# Ferritin heavy chain (Fth1) in Mus musculus (entries 1 to 283 of 566)

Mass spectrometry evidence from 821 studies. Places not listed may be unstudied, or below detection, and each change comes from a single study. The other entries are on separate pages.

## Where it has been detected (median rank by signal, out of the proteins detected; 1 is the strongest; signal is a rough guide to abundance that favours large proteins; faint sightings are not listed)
- splenic red pulp macrophages — no. 10 of 6400 (1 study)
- cultured microglia — no. 37 of 7000 (1 study)
- alveolar macrophages — no. 29 of 4000 (1 study)
- kidney abscess (Mus musculus with Staphylococcus aureus) — no. 37 of 2100 (1 study)
- peritoneal macrophages — no. 73 of 6800 (1 study)
- forearm bone — no. 87 of 6400 (1 study)
- pelvis — no. 89 of 6100 (1 study)
- peritoneal mast cells — no. 95 of 4700 (1 study)
- pancreatic ductal adenocarcinoma xenograft (Homo sapiens with Mus musculus) — no. 79 of 2800 (1 study)
- cecal contents (microbial community with Mus musculus) — no. 66 of 1800 (1 study)
- liver-recruited macrophages — no. 110 of 4600 (1 study)
- peritoneal exudate cells — no. 110 of 4700 (1 study)
- renal proximal tubule cells — no. 74 of 2000 (1 study)
- pulmonary artery smooth muscle cells — no. 79 of 2200 (1 study)
- abscess interface (Mus musculus with Staphylococcus aureus) — no. 79 of 2200 (1 study)
- rectus femoris muscle — no. 98 of 2700 (1 study)
- spleen — no. 160 of 6300 (12 studies, middle half 73 to 300)
- calvaria — no. 140 of 4600 (1 study)
- ear dermis — no. 99 of 2000 (1 study)
- adipose tissue — no. 190 of 6500 (1 study)
- femur — no. 150 of 3700 (2 studies, 71 to 240)
- subcutaneous white adipose tissue — no. 210 of 6100 (3 studies, 200 to 1400)
- dorsal root ganglion macrophages — no. 120 of 1900 (1 study)
- immortalized bone marrow-derived macrophages — no. 190 of 4400 (5 studies, 29 to 740)
- Hoxb8-derived macrophages — no. 220 of 5100 (2 studies, 33 to 410)
- hypothalamus — no. 250 of 6000 (7 studies, 150 to 1300)
- olfactory bulb — no. 230 of 5200 (2 studies, 180 to 290)
- right ventricle — no. 240 of 4800 (4 studies, 150 to 790)
- sciatic nerve — no. 270 of 6400 (5 studies, 220 to 1100)
- subcutaneous adipose tissue — no. 280 of 6200 (2 studies, 100 to 450)
- preosteoclasts — no. 270 of 5600 (1 study)
- back skin dermis — no. 160 of 1900 (1 study)
- left ventricle — no. 250 of 4600 (7 studies, 110 to 940)
- bone marrow — no. 190 of 2600 (5 studies, 49 to 1100)
- Hoxb8-derived neutrophils — no. 240 of 3900 (1 study)
- soleus muscle — no. 250 of 4200 (7 studies, 96 to 1100)
- peripheral nerve — no. 210 of 2900 (1 study)
- hematopoietic progenitor cells — no. 320 of 6600 (1 study)
- LM3 cells — no. 300 of 5800 (1 study)
- visceral adipose tissue — no. 330 of 6300 (2 studies, 230 to 430)
- AML12 cells — no. 320 of 5600 (2 studies, 170 to 470)
- monocytic MDSCs — no. 190 of 1900 (1 study)
- macrophages — no. 320 of 5500 (2 studies, 140 to 510)
- cecum — no. 290 of 4200 (1 study)
- gonadal white adipocytes — no. 400 of 7600 (1 study)
- pancreatic cancer organoids — no. 340 of 5100 (1 study)
- kidney glomerulus — no. 450 of 8800 (1 study)
- marginal zone B cells — no. 340 of 4900 (1 study)
- intestine — no. 380 of 6000 (4 studies, 140 to 2300)
- splenic marginal zone B cells — no. 340 of 4900 (1 study)
- paw skin — no. 420 of 6900 (2 studies, 390 to 440)
- spermatocytes — no. 420 of 7000 (1 study)
- BV-2 cells — no. 410 of 6000 (5 studies, 190 to 1100)
- mast cells — no. 430 of 6600 (1 study)
- fetal liver HSPCs — no. 330 of 3800 (1 study)
- bone marrow-derived macrophages — no. 320 of 3600 (13 studies, middle half 230 to 480)
- RAW264.7 cells (Mus musculus with Streptococcus suis) — no. 290 of 2800 (1 study)
- pancreatic cancer cells — no. 460 of 7100 (1 study)
- saliva — no. 290 of 2700 (1 study)
- blood basophils — no. 340 of 3700 (1 study)
- preMegE bone marrow progenitors — no. 380 of 4200 (1 study)
- EpH4 cells — no. 240 of 1800 (1 study)
- tendon — no. 350 of 3600 (1 study)
- heart infarct border zone — no. 320 of 2900 (1 study)
- lymph node fibroblastic reticular cells — no. 310 of 2800 (1 study)
- AML cells — no. 450 of 5600 (1 study)
- gastrocnemius muscle — no. 320 of 2700 (7 studies, 200 to 940)
- osteoclasts — no. 360 of 3400 (1 study)
- epididymal white adipose tissue — no. 430 of 4800 (5 studies, 120 to 1300)
- bone marrow pro/pre-B cells — no. 410 of 4200 (1 study)
- brown adipose tissue — no. 390 of 3800 (12 studies, middle half 260 to 660)
- pancreatic islets — no. 540 of 7200 (4 studies, 350 to 3500)
- ascites — no. 240 of 1500 (2 studies, 180 to 300)
- trachea — no. 240 of 1300 (1 study)
- midbrain — no. 480 of 5100 (1 study)
- hippocampal CA pyramidal cell layer — no. 410 of 3800 (1 study)
- reprogrammed hepatocytes — no. 420 of 3800 (1 study)
- dorsal root ganglion — no. 610 of 7900 (3 studies, 390 to 3200)
- thymus — no. 620 of 7800 (3 studies, 440 to 1500)
- liver sinusoidal endothelial cells — no. 570 of 6500 (1 study)
- spleen B cells — no. 550 of 5900 (2 studies, 530 to 570)
- skin — no. 370 of 2600 (4 studies, 110 to 1500)
- striatum — no. 510 of 4900 (10 studies, middle half 360 to 590)
- aorta — no. 460 of 4000 (4 studies, 230 to 550)
- proximal colon — no. 570 of 5900 (1 study)
- seminal vesicle — no. 180 of 560 (1 study)
- feces (microbial community with Mus musculus) — no. 200 of 680 (3 studies, 38 to 340)
- Neuro-2a cells — no. 560 of 5200 (4 studies, 360 to 850)
- muscle-tendon junction — no. 450 of 3400 (1 study)
- cerebellum — no. 540 of 4500 (10 studies, middle half 390 to 1100)
- hepatoma cells — no. 740 of 8600 (1 study)
- medial prefrontal cortex — no. 390 of 2400 (1 study)
- heart — no. 470 of 3400 (35 studies, middle half 240 to 810)
- intestinal organoids — no. 570 of 4600 (3 studies, 550 to 2200)
- cerebral cortex — no. 580 of 4500 (15 studies, middle half 420 to 1200)
- E0771 cells — no. 670 of 6000 (1 study)
- brain — no. 610 of 5000 (43 studies, middle half 470 to 1400)
- natural killer cells — no. 590 of 4600 (2 studies, 550 to 630)
- dentate gyrus granule cell layer — no. 540 of 3700 (1 study)
- IMG microglial cells — no. 780 of 7700 (2 studies, 430 to 1100)
- skeletal muscle — no. 510 of 3200 (16 studies, middle half 370 to 710)
- lung tumor — no. 630 of 5000 (2 studies, 400 to 860)
- bone marrow-derived macrophages (Mus musculus with Mycobacterium avium) — no. 420 of 2100 (1 study)
- frontal cortex — no. 570 of 4000 (2 studies, 230 to 910)
- inhibitory forebrain neurons — no. 560 of 3800 (1 study)
- cultured hippocampal neurons — no. 620 of 4400 (1 study)
- BMA3.1A7 cells — no. 720 of 5500 (1 study)
- lung neutrophils — no. 610 of 4000 (2 studies, 200 to 1000)
- corpus callosum — no. 710 of 5100 (2 studies, 460 to 970)
- bronchoalveolar lavage fluid — no. 440 of 1900 (2 studies, 95 to 780)
- γδT17 cells — no. 790 of 6100 (1 study)
- liver endothelial cells — no. 650 of 4100 (1 study)
- cortical cultures — no. 530 of 2700 (2 studies, 440 to 620)
- motor cortex — no. 470 of 2100 (1 study)
- Ba/F3 cells — no. 720 of 4900 (3 studies, 290 to 1700)
- retinal progenitor cells — no. 710 of 4700 (1 study)
- cerebrospinal fluid — no. 400 of 1500 (6 studies, 220 to 560)
- cardiomyocytes — no. 650 of 3900 (2 studies, 340 to 960)
- J774A.1 cells — no. 800 of 5900 (1 study)
- synovial fluid — no. 460 of 2000 (1 study)
- preCFU-E bone marrow progenitors — no. 700 of 4400 (1 study)
- liver — no. 740 of 4800 (83 studies, middle half 420 to 1800)
- cortical cultures (Mus musculus with Human alphaherpesvirus 1) — no. 690 of 4100 (1 study)
- 3T3-L1 adipocytes — no. 590 of 3000 (1 study)
- triceps brachii muscle — no. 490 of 2000 (1 study)
- bone marrow inflammatory monocytes — no. 900 of 6700 (1 study)
- pancreas — no. 930 of 7000 (3 studies, 910 to 950)
- mesangial cells — no. 660 of 3500 (1 study)
- colon (Mus musculus with Citrobacter rodentium) — no. 780 of 4700 (1 study)
- lung — no. 860 of 5700 (18 studies, middle half 350 to 1500)
- NIH-3T3 cells — no. 780 of 4600 (8 studies, middle half 590 to 1100)
- neuroblastoma tumor — no. 1100 of 8200 (2 studies, 450 to 1700)
- lineage-negative bone marrow cells — no. 750 of 4000 (1 study)
- pericytes — no. 840 of 5000 (1 study)
- jejunum — no. 880 of 5400 (3 studies, 290 to 2300)
- GT1-7 cells — no. 740 of 3700 (1 study)
- RAW264.7 cells — no. 850 of 4900 (5 studies, 68 to 2600)
- tibialis anterior muscle — no. 540 of 1900 (4 studies, 350 to 1600)
- Purkinje cells — no. 630 of 2600 (1 study)
- bone marrow-derived dendritic cells (Mus musculus with Murine coronavirus) — no. 620 of 2600 (1 study)
- kidney cortex — no. 520 of 1800 (1 study)
- blood plasma — no. 470 of 1400 (3 studies, 260 to 590)
- hepatocytes — no. 780 of 3900 (5 studies, 39 to 1200)
- forepaw — no. 730 of 3500 (1 study)
- distal colon — no. 960 of 6000 (1 study)
- skin fibroblasts — no. 920 of 5400 (1 study)
- spinal cord macrophages — no. 1200 of 8400 (1 study)
- B cells — no. 990 of 6000 (3 studies, 510 to 3800)
- leukemia stem cells — no. 990 of 6100 (2 studies, 650 to 1300)
- periodontal ligament — no. 290 of 500 (1 study)
- kidney — no. 920 of 5100 (26 studies, middle half 790 to 1400)
- kidney tubules — no. 1000 of 6100 (2 studies, 740 to 1300)
- T cells — no. 930 of 5100 (4 studies, 460 to 3000)
- hippocampus — no. 840 of 4200 (44 studies, middle half 430 to 1400)
- back skin — no. 790 of 3600 (1 study)
- brainstem — no. 930 of 5000 (2 studies, 180 to 1700)
- testis — no. 990 of 5500 (8 studies, middle half 510 to 1300)
- C2C12 cells — no. 1000 of 6100 (2 studies, 900 to 1200)
- astrocytes — no. 1100 of 6800 (2 studies, 340 to 1900)
- quadriceps muscle — no. 760 of 3100 (3 studies, 280 to 1000)
- cortex — no. 800 of 3400 (4 studies, 94 to 1400)
- right atrium — no. 1000 of 5500 (2 studies, 940 to 1100)
- intestinal dendritic cells — no. 330 of 580 (1 study)
- suprachiasmatic nucleus — no. 540 of 1500 (1 study)
- spinal cord — no. 810 of 3400 (4 studies, 120 to 1700)
- left atrium — no. 1000 of 5300 (2 studies, 990 to 1100)
- feces — no. 450 of 990 (1 study)
- diaphragm — no. 1100 of 6100 (1 study)
- colon — no. 1000 of 4800 (7 studies, 570 to 4200)
- heart left ventricle — no. 680 of 2200 (7 studies, 460 to 2100)
- prefrontal cortex — no. 1100 of 5600 (4 studies, 490 to 2800)
- C2C12 myotubes — no. 870 of 3600 (3 studies, 510 to 1100)
- ovary — no. 1200 of 6900 (2 studies, 93 to 2300)
- MPC3 cells — no. 730 of 2500 (1 study)
- stomach — no. 1300 of 7700 (3 studies, 1000 to 3500)
- ventral mesencephalon — no. 570 of 1500 (1 study)
- forebrain — no. 1000 of 4700 (2 studies, 270 to 1800)
- cortical thymic epithelial cells — no. 820 of 2900 (1 study)
- bone marrow-derived dendritic cells — no. 830 of 2900 (2 studies, 800 to 870)
- Hoxb8 progenitor cells — no. 1100 of 4800 (1 study)
- gonadal white adipose tissue — no. 500 of 1000 (1 study)
- glomerular endothelial cells — no. 1000 of 4000 (1 study)
- pre-B cells — no. 880 of 3000 (2 studies, 130 to 1600)
- CD8+ T cells — no. 1300 of 6600 (11 studies, middle half 700 to 2000)
- aortic arch — no. 720 of 1900 (2 studies, 290 to 1100)
- primary hepatocytes — no. 1200 of 4900 (2 studies, 240 to 2100)
- MIN6 cells — no. 910 of 3000 (1 study)
- round spermatids — no. 1300 of 6100 (2 studies, 610 to 2000)
- pluripotent stem cells — no. 1400 of 7000 (1 study)
- ileum — no. 1300 of 6100 (1 study)
- retina — no. 1100 of 4500 (11 studies, middle half 890 to 1300)
- hippocampal slice culture — no. 720 of 1800 (1 study)
- type II pneumocytes — no. 700 of 1600 (1 study)
- urine — no. 640 of 1300 (2 studies, 180 to 1100)
- activated B cells — no. 1600 of 7800 (2 studies, 1400 to 1800)
- glomeruli — no. 1800 of 9700 (1 study)
- thoracic aorta — no. 1600 of 7900 (1 study)
- nucleus accumbens — no. 1000 of 3400 (2 studies, 880 to 1200)
- LLC cells — no. 1300 of 5500 (1 study)
- blood myeloid cells — no. 1400 of 6000 (1 study)
- bone marrow monocytes — no. 1200 of 4100 (1 study)
- Hoxb8-FL cells — no. 940 of 2600 (1 study)
- cytotoxic T cells — no. 1500 of 6600 (5 studies, 600 to 2600)
- neural retina — no. 1500 of 6200 (2 studies, 1300 to 1600)
- intestinal epithelial cells — no. 1600 of 7300 (1 study)
- thalamus — no. 1300 of 5200 (2 studies, 840 to 1800)
- kidney (Mus musculus with Mouse kidney parvovirus) — no. 850 of 2100 (1 study)
- microglia — no. 1400 of 5200 (7 studies, 130 to 3700)
- prostate — no. 1100 of 3100 (2 studies, 530 to 1600)
- skeletal muscle fibers — no. 790 of 1700 (2 studies, 710 to 860)
- circle of Willis — no. 1200 of 4000 (1 study)
- hepatocellular carcinoma tumor — no. 650 of 1100 (1 study)
- medial forebrain bundle — no. 760 of 1500 (1 study)
- Pfa1 cells — no. 1300 of 4100 (1 study)
- caudate putamen — no. 760 of 1500 (1 study)
- cortical neurons — no. 1400 of 4900 (9 studies, middle half 960 to 1800)
- muscle stem cells — no. 1600 of 5900 (2 studies, 770 to 2300)
- glomerulus — no. 1300 of 4200 (5 studies, 320 to 2300)
- sperm — no. 1300 of 3800 (2 studies, 1100 to 1500)
- calvarial osteoblasts — no. 1500 of 4800 (1 study)
- spermatogonia — no. 1600 of 5900 (2 studies, 1100 to 2200)
- naive CD8+ T cells — no. 1500 of 4700 (2 studies, 1200 to 1700)
- embryo head — no. 1900 of 7400 (1 study)
- cortico-hippocampal neurons — no. 1300 of 3800 (1 study)
- colon epithelial cells — no. 1800 of 6800 (3 studies, 1800 to 3500)
- CD4+ T cells — no. 1800 of 7100 (7 studies, 820 to 2800)
- TtT/GF cells — no. 970 of 2000 (1 study)
- immortalized macrophages — no. 1300 of 3400 (2 studies, 130 to 2500)
- primary neurons — no. 2200 of 9200 (1 study)
- embryonic fibroblasts — no. 1800 of 5900 (18 studies, middle half 1200 to 3100)
- podocytes — no. 1700 of 5500 (2 studies, 710 to 2700)
- head — no. 1800 of 5800 (1 study)
- Paneth cells — no. 1600 of 4600 (1 study)
- C2C12 myoblasts — no. 970 of 1700 (1 study)
- B16 cells — no. 1800 of 5600 (1 study)
- embryo — no. 1800 of 5400 (2 studies, 410 to 3100)
- primary myoblasts — no. 1700 of 5000 (2 studies, 1000 to 2500)
- Pfa1 embryonic fibroblasts — no. 1300 of 2800 (1 study)
- oocytes and preimplantation embryos — no. 1300 of 2600 (1 study)
- lacrimal gland — no. 970 of 1500 (1 study)
- blood progenitor cells — no. 2400 of 8300 (1 study)
- brain endothelial cells — no. 1800 of 4900 (4 studies, 1100 to 2400)
- MutuDC cells — no. 2100 of 6400 (1 study)
- Paneth cells (Mus musculus with Salmonella enterica) — no. 1800 of 4600 (1 study)
- hippocampal neurons — no. 2300 of 7300 (2 studies, 1800 to 2800)
- spinal cord stem cell cultures — no. 1900 of 4900 (1 study)
- nucleus pulposus — no. 1800 of 4300 (1 study)
- mammary xenograft tumor (Homo sapiens with Mus musculus) — no. 2400 of 8100 (1 study)
- ML-1 cells — no. 2300 of 7000 (1 study)
- full-grown oocytes — no. 1300 of 2200 (1 study)
- gonadal adipose tissue — no. 2200 of 6400 (1 study)
- muscle — no. 1600 of 3500 (1 study)
- T-cell blasts — no. 1800 of 4100 (1 study)
- posterior presomitic mesoderm — no. 2400 of 7400 (1 study)
- forebrain excitatory neurons — no. 1900 of 4700 (1 study)
- spinal cord neural stem cells — no. 2100 of 5400 (1 study)
- tail tendon — no. 1400 of 2300 (1 study)
- oocytes — no. 1500 of 2800 (4 studies, 1300 to 2100)
- small cell lung cancer cells — no. 2200 of 5700 (1 study)
- anterior presomitic mesoderm — no. 2600 of 7500 (1 study)
- intestinal crypts — no. 1900 of 4100 (1 study)
- cortical astrocytes — no. 1900 of 3900 (2 studies, 730 to 3000)
- neural stem cells — no. 1800 of 3600 (4 studies, 400 to 3300)
- reticulocytes — no. 1400 of 2000 (1 study)
- Th2 cells — no. 2600 of 7200 (2 studies, 850 to 4400)
- cortical GFP-negative cells — no. 2100 of 4700 (1 study)
- cerebral microvessels — no. 1500 of 2300 (1 study)
- embryonic stem cells — no. 2300 of 5300 (20 studies, middle half 1600 to 3400)
- pancreatic epithelial cells — no. 2300 of 5400 (1 study)
- fibroblasts — no. 2900 of 7900 (1 study)
- tenocytes — no. 2500 of 6200 (1 study)
- gastruloids — no. 2300 of 5000 (1 study)
- hematopoietic stem cells — no. 2300 of 4900 (2 studies, 580 to 4000)
- MEF cells — no. 2400 of 5100 (1 study)
- pancreatic beta cells — no. 1800 of 2700 (2 studies, 510 to 3000)
- CLU177 cells — no. 2200 of 4100 (1 study)
- somites — no. 3000 of 7500 (1 study)
- Hepa 1-6 cells — no. 2700 of 6100 (2 studies, 2600 to 2800)
- cortical neurons (Mus musculus with West Nile virus) — no. 2400 of 4800 (1 study)
- MII oocytes — no. 2500 of 5200 (3 studies, 1500 to 3300)
- cancer-associated fibroblasts — no. 2600 of 5500 (1 study)
- naive CD4+ T cells — no. 2100 of 3500 (2 studies, 1700 to 2500)
- alveolar type 2 cells — no. 2200 of 3700 (1 study)